**TG 18:1_18:3_22:6**

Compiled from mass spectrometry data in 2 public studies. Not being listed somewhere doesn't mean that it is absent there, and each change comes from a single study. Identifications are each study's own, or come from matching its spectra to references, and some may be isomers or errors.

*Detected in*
  adrenal gland (Mus musculus): 1 study
  brown adipose tissue (Mus musculus): 1 study
  kidney (Mus musculus): 1 study
  liver (Mus musculus): 1 study
  skeletal muscle (Mus musculus): 1 study
  white adipose tissue (Mus musculus): 1 study
  blood plasma (Mus musculus): 1 study

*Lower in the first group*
  Fads2 knockout vs wild type — brown adipose tissue of 8-10 week old male C57BL/6J mice — 2.9× (n=3)
  Fads2 knockout vs wild type — liver of 8-10 week old male C57BL/6J mice — 2.6× (n=3)
  Fads2 knockout vs wild type — skeletal muscle of 8-10 week old male C57BL/6J mice — 1.9× (n=3)